**CES5A – Carboxylesterase 5A, Felis catus**

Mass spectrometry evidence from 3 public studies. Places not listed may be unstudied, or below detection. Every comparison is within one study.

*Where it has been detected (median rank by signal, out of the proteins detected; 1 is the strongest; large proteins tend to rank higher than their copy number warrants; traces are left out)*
  urine: rank 1 of 200 (1 study)
  adipose tissue: rank 12 of 350 (1 study)
  skeletal muscle: rank 250 of 2100 (1 study)
  renal cortex: rank 340 of 2600 (1 study)
  renal medulla: rank 380 of 2400 (1 study)
  connective tissue: rank 520 of 1800 (1 study)